## CD59, CD59 glycoprotein, Macaca fascicularis

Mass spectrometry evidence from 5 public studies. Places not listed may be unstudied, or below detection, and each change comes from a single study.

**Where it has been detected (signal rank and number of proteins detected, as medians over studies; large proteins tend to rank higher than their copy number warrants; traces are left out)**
- spinal cord [#220 of 5200 (1 study)]
- cerebrospinal fluid [#77 of 640 (1 study)]
- sperm [#120 of 1500 (1 study)]
- cerebral cortex [#900 of 5300 (1 study)]
- liver [#1200 of 4300 (1 study)]

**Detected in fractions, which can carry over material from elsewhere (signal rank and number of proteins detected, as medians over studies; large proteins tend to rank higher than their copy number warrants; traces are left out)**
- cerebral cortex, synaptosomes [#760 of 7900 (1 study)]